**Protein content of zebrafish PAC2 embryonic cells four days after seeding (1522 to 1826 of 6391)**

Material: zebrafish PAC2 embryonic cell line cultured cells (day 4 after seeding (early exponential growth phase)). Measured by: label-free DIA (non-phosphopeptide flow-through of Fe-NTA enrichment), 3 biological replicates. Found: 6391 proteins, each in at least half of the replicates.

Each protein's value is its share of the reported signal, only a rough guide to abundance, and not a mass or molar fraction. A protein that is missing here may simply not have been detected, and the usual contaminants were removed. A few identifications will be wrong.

rank	gene_name	protein_name	amount (%)
1522	gcsha	Glycine cleavage system H protein	0.012
1523	slc6a16b	Transporter	0.012
1524	rbms1a	RNA-binding motif, single-stranded-interacting protein 1 isoform X2	0.012
1525	hsp70l	Heat shock cognate 71 kDa protein	0.012
1526	postnb	Periostin	0.012
1527	pnpo	pyridoxal 5'-phosphate synthase	0.012
1528	dkc1	H/ACA ribonucleoprotein complex subunit DKC1	0.011
1529	baz1b	Tyrosine-protein kinase BAZ1B	0.011
1530	spryd7a	SPRY domain-containing protein 7	0.011
1531	sec61g	Protein transport protein Sec61 subunit gamma	0.011
1532	cstf1	Cleavage stimulation factor subunit 1	0.011
1533	ENSBTAP00000011576		0.011
1534	faf1	FAS-associated factor 1 isoform X1	0.011
1535	twf1b	Twinfilin-1	0.011
1536	atp5mc1	ATP synthase lipid-binding protein	0.011
1537	tpst1	Protein-tyrosine sulfotransferase	0.011
1538	ktn1	Kinectin 1	0.011
1539	slc35b2	Adenosine 3'-phospho 5'-phosphosulfate transporter 1	0.011
1540	thumpd1	THUMP domain-containing protein 1	0.011
1541	cdc5l	Cell division cycle 5-like protein	0.011
1542	ncapd2	Condensin complex subunit 1	0.011
1543	snrpa1	Small nuclear ribonucleoprotein polypeptide A'	0.011
1544	iws1	Protein IWS1 homolog isoform X1	0.011
1545	mcts1	Malignant T-cell-amplified sequence 1	0.011
1546	pds5a	Sister chromatid cohesion protein PDS5 homolog A	0.011
1547	fkbp1ab	peptidylprolyl isomerase	0.011
1548	vps36	Vacuolar protein-sorting-associated protein 36	0.011
1549	gapdh	Glyceraldehyde-3-phosphate dehydrogenase	0.011
1550	A0A8M9PK50		0.011
1551	grwd1	Glutamate-rich WD repeat-containing protein 1	0.011
1552	hmbsb	Porphobilinogen deaminase	0.011
1553	pqbp1	Polyglutamine-binding protein 1	0.011
1554	lect2.2	Leukocyte cell-derived chemotaxin-2	0.011
1555	fermt2	Fermitin family homolog 2	0.011
1556	flot1b	Flotillin	0.011
1557	cald1a	Caldesmon 1a isoform X1	0.011
1558	sdk1a	Protein sidekick-1 isoform X2	0.011
1559	cstf2	Cleavage stimulation factor subunit 2 isoform X1	0.011
1560	huwe1	E3 ubiquitin-protein ligase HUWE1	0.011
1561	setd3	Actin-histidine N-methyltransferase	0.011
1562	srsf5a	Serine/arginine-rich splicing factor 5	0.011
1563	psmb8a	Proteasome subunit beta	0.011
1564	sgpl1	sphinganine-1-phosphate aldolase	0.011
1565	chd4b	Chromodomain-helicase-DNA-binding protein 4 isoform X2	0.011
1566	polr2a	DNA-directed RNA polymerase subunit	0.011
1567	A0A8M3AHI6		0.011
1568	dhrs13a.3	Zgc:101719	0.011
1569	stk38a	non-specific serine/threonine protein kinase	0.011
1570	pmpcb	Mitochondrial-processing peptidase subunit beta	0.011
1571	rbms3	RNA binding motif, single stranded interacting protein	0.011
1572	apip	Methylthioribulose-1-phosphate dehydratase	0.011
1573	macroh2a1	Core histone macro-H2A	0.011
1574	chd1l	Chromodomain-helicase-DNA-binding protein 1-like	0.011
1575	rhoca	Ras homolog family member Ca	0.011
1576	ENSBTAP00000018574		0.011
1577	agpat2	1-acyl-sn-glycerol-3-phosphate acyltransferase	0.011
1578	foxk2b	Forkhead box protein K2	0.011
1579	M9MMA4		0.011
1580	plxnb2a.1	Plexin b2a	0.011
1581	slc1a3a	Amino acid transporter	0.011
1582	timm44	Mitochondrial import inner membrane translocase subunit TIM44	0.011
1583	supt4h1	Transcription elongation factor SPT4	0.011
1584	txndc9	Thioredoxin domain-containing protein 9	0.011
1585	ncstn	Nicastrin	0.011
1586	celf2	CUGBP Elav-like family member 2	0.011
1587	glg1a	Golgi apparatus protein 1	0.011
1588	retsat.1	All-trans-retinol 13,14-reductase	0.011
1589	araf	non-specific serine/threonine protein kinase	0.011
1590	smarcc1a	SWI/SNF complex subunit SMARCC1 isoform X1	0.011
1591	xrn1	5'-3' exoribonuclease 1	0.011
1592	tcaf	TRPM8 channel-associated factor homolog	0.011
1593	picalmb	Phosphatidylinositol-binding clathrin assembly protein	0.011
1594	acsl1a	Long-chain-fatty-acid--CoA ligase	0.011
1595	hmgb3b	High mobility group protein B3b	0.011
1596	ppcs	Phosphopantothenate--cysteine ligase	0.011
1597	fntb	Protein farnesyltransferase subunit beta	0.011
1598	napab	N-ethylmaleimide sensitive fusion protein attachment protein alpha	0.011
1599	tagln3b	Transgelin	0.011
1600	gldc	glycine dehydrogenase (aminomethyl-transferring)	0.011
1601	vps35l	VPS35 endosomal protein-sorting factor-like	0.011
1602	A0A8M1RR41		0.011
1603	pargl	poly(ADP-ribose) glycohydrolase	0.011
1604	slc25a21	Mitochondrial 2-oxodicarboxylate carrier	0.011
1605	asf1ba	Histone chaperone asf1b-A	0.011
1606	rnpep	Aminopeptidase B isoform X1	0.011
1607	rbm4.1	RNA-binding protein 4.1	0.011
1608	rtn4ip1	NAD(P)H oxidoreductase RTN4IP1, mitochondrial	0.011
1609	utp18	U3 small nucleolar RNA-associated protein 18 homolog	0.011
1610	si:ch211-271b14.1	Zgc:152816	0.011
1611	snx2	Sorting nexin-2	0.011
1612	ppp6c	Serine/threonine-protein phosphatase	0.011
1613	cav1	Caveolin	0.011
1614	gorasp2	Golgi reassembly stacking protein 2, 55kDa	0.011
1615	rrm2	Ribonucleoside-diphosphate reductase subunit M2	0.011
1616	slc25a55a	Mitochondrial glutamate carrier 1	0.011
1617	ctr9	RNA polymerase-associated protein CTR9 homolog	0.011
1618	nudc	Nuclear migration protein nudC	0.011
1619	A0A8M9PC51		0.011
1620	enoph1	Enolase-phosphatase E1	0.011
1621	dctn1a	Dynactin subunit 1	0.011
1622	agk	Acylglycerol kinase, mitochondrial	0.011
1623	prpsap2	Phosphoribosyl pyrophosphate synthase-associated protein 2	0.011
1624	ik	IK cytokine	0.011
1625	pola2	DNA polymerase alpha subunit B	0.011
1626	gusb	Beta-glucuronidase	0.011
1627	crnkl1	Crooked neck-like protein 1	0.011
1628	rpl30	Large ribosomal subunit protein eL30	0.011
1629	arl1	ADP-ribosylation factor-like protein 1	0.011
1630	glg1b	Golgi apparatus protein 1	0.011
1631	ndufv1	NADH dehydrogenase [ubiquinone] flavoprotein 1, mitochondrial	0.011
1632	A0A8M1RLT6		0.011
1633	lig1	DNA ligase	0.011
1634	ppp1caa	Serine/threonine-protein phosphatase	0.011
1635	psme1	Proteasome activator complex subunit 1	0.011
1636	irf2bpl	Probable E3 ubiquitin-protein ligase IRF2BPL	0.011
1637	tmtc3	Protein O-mannosyl-transferase TMTC3	0.011
1638	leo1	RNA polymerase-associated protein LEO1	0.011
1639	ENSBTAP00000029090		0.011
1640	ca5a	Carbonic anhydrase	0.011
1641	cab39l1	Cab39 protein	0.011
1642	rae1	mRNA export factor	0.011
1643	acsl1b	Long-chain-fatty-acid--CoA ligase	0.011
1644	eif5a	Eukaryotic translation initiation factor 5A-1	0.011
1645	ppp1cab	Serine/threonine-protein phosphatase	0.011
1646	septin9b	Septin 9b	0.011
1647	mrps31	Small ribosomal subunit protein mS31	0.011
1648	ddx1	ATP-dependent RNA helicase	0.011
1649	edc4	Enhancer of mRNA-decapping protein 4	0.011
1650	mtmr2	Phosphatidylinositol-3,5-bisphosphate 3-phosphatase MTMR2	0.011
1651	glud1b	glutamate dehydrogenase [NAD(P)(+)]	0.011
1652	uchl3	Ubiquitin carboxyl-terminal hydrolase	0.011
1653	iars2	isoleucine--tRNA ligase	0.011
1654	prpf4	U4/U6 small nuclear ribonucleoprotein Prp4	0.01
1655	mrpl24	Large ribosomal subunit protein uL24m	0.01
1656	polr1b	DNA-directed RNA polymerase I subunit RPA2	0.01
1657	A0A8M6YW11		0.01
1658	dock7	Dedicator of cytokinesis protein 7 isoform X3	0.01
1659	add1	Alpha-adducin	0.01
1660	ppm1bb	Protein phosphatase 1B	0.01
1661	stk3	Serine/threonine-protein kinase 3	0.01
1662	sipa1l3	Signal-induced proliferation-associated 1-like 3	0.01
1663	rps15	40S ribosomal protein S15	0.01
1664	A0A8M9PSH6		0.01
1665	tp53bp1	TP53-binding protein 1	0.01
1666	smtnl	Actin-binding vascular maintenance protein	0.01
1667	ppp1cb	Serine/threonine-protein phosphatase	0.01
1668	dclk2a	Serine/threonine-protein kinase DCLK2	0.01
1669	cryz	Crystallin, zeta (quinone reductase)	0.01
1670	loxl4	protein-lysine 6-oxidase	0.01
1671	uchl1	Ubiquitin carboxyl-terminal hydrolase	0.01
1672	glipr2l	Golgi-associated plant pathogenesis-related protein 1	0.01
1673	ranbp3b	Ran-binding protein 3	0.01
1674	tbl3	Transducin beta-like protein 3	0.01
1675	yme1l1b	ATP-dependent zinc metalloprotease YME1L1	0.01
1676	slc38a5a	Sodium-coupled neutral amino acid transporter 3	0.01
1677	tubg1	Tubulin gamma chain	0.01
1678	ndufa10	NADH dehydrogenase [ubiquinone] 1 alpha subcomplex subunit 10, mitochondrial	0.01
1679	oga	Protein O-GlcNAcase	0.01
1680	A0A8M6Z3U8		0.01
1681	npc2	NPC intracellular cholesterol transporter 2	0.01
1682	virma	Protein virilizer homolog isoform X2	0.01
1683	cotl1	Coactosin-like protein	0.01
1684	strn4	Striatin-4	0.01
1685	mad2l1	Mitotic spindle assembly checkpoint protein MAD2A	0.01
1686	scly	Selenocysteine lyase	0.01
1687	pgp	Glycerol-3-phosphate phosphatase	0.01
1688	akt1	non-specific serine/threonine protein kinase	0.01
1689	cab39	Calcium-binding protein 39	0.01
1690	mrpl4	Large ribosomal subunit protein uL4m	0.01
1691	utp6	U3 small nucleolar RNA-associated protein 6 homolog	0.01
1692	pmpca	Mitochondrial-processing peptidase subunit alpha	0.01
1693	epha7	Ephrin type-A receptor 7	0.01
1694	cercam	Cerebral endothelial cell adhesion molecule	0.01
1695	ppih	Peptidyl-prolyl cis-trans isomerase	0.01
1696	ankfy1	Ankyrin repeat and FYVE domain-containing 1	0.01
1697	cdon	Cell adhesion molecule-related/down-regulated by oncogenes	0.01
1698	si:dkey-28b4.8	Calcium-transporting ATPase	0.01
1699	eif4g1a	Eukaryotic translation initiation factor 4 gamma 1a isoform X1	0.01
1700	cdipt	CDP-diacylglycerol--inositol 3-phosphatidyltransferase	0.01
1701	clu	Clusterin	0.01
1702	tmx4	Zgc:112303	0.01
1703	gopc	Golgi-associated PDZ and coiled-coil motif-containing protein	0.01
1704	smek1	Serine/threonine-protein phosphatase 4 regulatory subunit 3	0.01
1705	napbb	N-ethylmaleimide-sensitive factor attachment protein, beta b	0.01
1706	nfs1	Cysteine desulfurase	0.01
1707	lrrc59	Leucine-rich repeat-containing protein 59	0.01
1708	gpc1b	Glypican-1	0.01
1709	mtfp1	Mitochondrial fission process protein 1	0.01
1710	fkbp5	peptidylprolyl isomerase	0.01
1711	acadvl	Very long-chain specific acyl-CoA dehydrogenase, mitochondrial	0.01
1712	ppm1kb	protein-serine/threonine phosphatase	0.01
1713	nsun2	tRNA (cytosine(34)-C(5))-methyltransferase	0.01
1714	fam49al	Family with sequence similarity 49 member A,-like	0.01
1715	nle1	Notchless protein homolog 1	0.01
1716	usp9	ubiquitinyl hydrolase 1	0.01
1717	cth	Cystathionine gamma-lyase	0.01
1718	cavin2a	Caveolae-associated protein 2a	0.01
1719	ugt2b6	UDP-glucuronosyltransferase	0.01
1720	A0A8M9Q5Q4		0.01
1721	cyp20a1	Cytochrome P450 20A1	0.01
1722	slc27a1a	Arachidonate--CoA ligase	0.01
1723	prkaa1	5'-AMP-activated protein kinase catalytic subunit alpha-1	0.01
1724	mthfd1a	C-1-tetrahydrofolate synthase, cytoplasmic	0.01
1725	lsm12a	Protein LSM12 homolog A	0.01
1726	sec24c	Protein transport protein Sec24C	0.01
1727	eif4eb	Eukaryotic translation initiation factor 4eb	0.01
1728	rras	RAS-related	0.01
1729	gstp1.2	Glutathione S-transferase	0.01
1730	pck2	phosphoenolpyruvate carboxykinase (GTP)	0.01
1731	ntn1a	Netrin-1	0.01
1732	ddx23	Probable ATP-dependent RNA helicase DDX23	0.01
1733	mrpl44	Large ribosomal subunit protein mL44	0.01
1734	pold2	DNA polymerase delta subunit 2	0.01
1735	tmsb2	Thymosin beta	0.01
1736	fancd2	FA complementation group D2	0.01
1737	CH211-31O18.3-001	Novel protein	0.01
1738	rps27.2	40S ribosomal protein S27	0.01
1739	lrsam1	E3 ubiquitin-protein ligase LRSAM1	0.01
1740	cryl1	L-gulonate 3-dehydrogenase	0.01
1741	spryd4	SPRY domain-containing 4	0.01
1742	ehd1a	EH domain-containing protein 1	0.01
1743	mdn1	Midasin	0.01
1744	gna13a	Gna13a protein	0.01
1745	smc2	Structural maintenance of chromosomes protein	0.01
1746	ppp4r2b	Serine/threonine-protein phosphatase 4 regulatory subunit 2-B	0.0099
1747	prxl2b	Prostamide/prostaglandin F synthase	0.0099
1748	snx3	Sorting nexin-3	0.0099
1749	cpvl	Probable serine carboxypeptidase CPVL	0.0099
1750	ddb1	DNA damage-binding protein 1	0.0099
1751	sumo1	Small ubiquitin-related modifier 1	0.0099
1752	srgap1a	SLIT-ROBO Rho GTPase-activating protein 1	0.0099
1753	sult6b1	Sulfotransferase 6B1	0.0099
1754	pygb	Alpha-1,4 glucan phosphorylase	0.0099
1755	A0A8M3BAJ1		0.0098
1756	ano10	Anoctamin-10	0.0098
1757	rpa2	Replication factor A protein 2	0.0098
1758	mvk	Mevalonate kinase	0.0098
1759	pdp2	[Pyruvate dehydrogenase [acetyl-transferring]]-phosphatase 2, mitochondrial	0.0098
1760	trnt1	CCA tRNA nucleotidyltransferase 1, mitochondrial	0.0098
1761	rer1	Protein RER1	0.0098
1762	fhl3a	Four and a half LIM domains protein 3	0.0098
1763	atxn2l	Ataxin-2-like protein isoform X2	0.0098
1764	elac2	Zinc phosphodiesterase ELAC protein 2	0.0097
1765	gca	Uncharacterized protein LOC449543	0.0097
1766	ppp4cb	Serine/threonine-protein phosphatase 4 catalytic subunit B	0.0097
1767	pmt	phosphoethanolamine N-methyltransferase	0.0097
1768	vps4b	vesicle-fusing ATPase	0.0097
1769	thoc1	THO complex subunit 1	0.0097
1770	ppp3r1b	Calcineurin subunit B type 1b isoform X1	0.0097
1771	A0A8M9QHT7		0.0097
1772	cpsf1	Cleavage and polyadenylation specificity factor subunit 1	0.0097
1773	tm9sf3	Transmembrane 9 superfamily member	0.0097
1774	taok2a	non-specific serine/threonine protein kinase	0.0097
1775	aldh9a1b	4-trimethylaminobutyraldehyde dehydrogenase B	0.0097
1776	hhla2a.1	Uncharacterized protein isoform X1	0.0096
1777	dph5	diphthine methyl ester synthase	0.0096
1778	prkd2	Serine/threonine-protein kinase	0.0096
1779	enpp1	Ectonucleotide pyrophosphatase/phosphodiesterase family member 1 isoform X2	0.0096
1780	septin5a	Septin	0.0096
1781	trmt6	tRNA (adenine(58)-N(1))-methyltransferase non-catalytic subunit TRM6	0.0096
1782	ddx24	ATP-dependent RNA helicase	0.0096
1783	retsat	All-trans-retinol 13,14-reductase	0.0096
1784	amacr	Alpha-methylacyl-CoA racemase	0.0096
1785	niban2a	Niban apoptosis regulator 2a	0.0096
1786	edc3	Enhancer of mRNA-decapping protein 3	0.0096
1787	dolpp1	Dolichyldiphosphatase	0.0096
1788	wasf2	Wiskott-Aldrich syndrome protein family member	0.0096
1789	dus3l	tRNA-dihydrouridine(47) synthase [NAD(P)(+)]	0.0096
1790	dap3	Small ribosomal subunit protein mS29	0.0096
1791	hip1	Huntingtin-interacting protein 1	0.0096
1792	mrpl27	Large ribosomal subunit protein bL27m	0.0096
1793	dis3	Exosome complex exonuclease RRP44	0.0096
1794	efnb2a	Ephrin-B2a	0.0096
1795	xrn2	5'-3' exoribonuclease	0.0096
1796	cdh2	Cadherin-2	0.0096
1797	spg7	Mitochondrial inner membrane m-AAA protease component paraplegin	0.0095
1798	vkorc1l1	vitamin-K-epoxide reductase (warfarin-sensitive)	0.0095
1799	tsr2	Pre-rRNA-processing protein TSR2 homolog	0.0095
1800	foxp4	Forkhead box P4	0.0095
1801	gnl3	Guanine nucleotide-binding protein-like 3	0.0095
1802	sec13	Protein SEC13 homolog	0.0095
1803	zfr	Zinc finger RNA-binding protein	0.0095
1804	dip2a	Disco-interacting protein 2 homolog A isoform X1	0.0095
1805	larp1	La-related protein 1 isoform X2	0.0095
1806	tfg	Protein TFG	0.0095
1807	lamp1b	Lysosomal-associated membrane protein 1b	0.0095
1808	ppp6r3	Protein phosphatase 6, regulatory subunit 3	0.0095
1809	hspa14	Heat shock 70 kDa protein 14	0.0095
1810	cdc73	Parafibromin	0.0095
1811	rca2.1	Regulator of complement activation group 2 gene 1	0.0095
1812	znf638	Si:ch211-212k18.4	0.0095
1813	ankmy2a	Ankyrin repeat and MYND domain-containing protein 2	0.0094
1814	hspb8	Heat shock protein beta-8	0.0094
1815	armc10	Armadillo repeat-containing 10	0.0094
1816	plat	Plasminogen activator	0.0094
1817	nup153	Nuclear pore complex protein Nup153	0.0094
1818	calub	Calumenin-B	0.0094
1819	ca8	Carbonic anhydrase-related protein	0.0094
1820	pole3	DNA polymerase epsilon subunit 3	0.0094
1821	supt5h	Transcription elongation factor SPT5	0.0094
1822	pds5b	PDS5 cohesin-associated factor B	0.0094
1823	nup54	54 kDa nucleoporin	0.0094
1824	nedd8	Ubiquitin-like protein NEDD8	0.0094
1825	ube2ka	Ubiquitin-conjugating enzyme E2 K	0.0094
1826	ppp1cbl	Serine/threonine-protein phosphatase	0.0094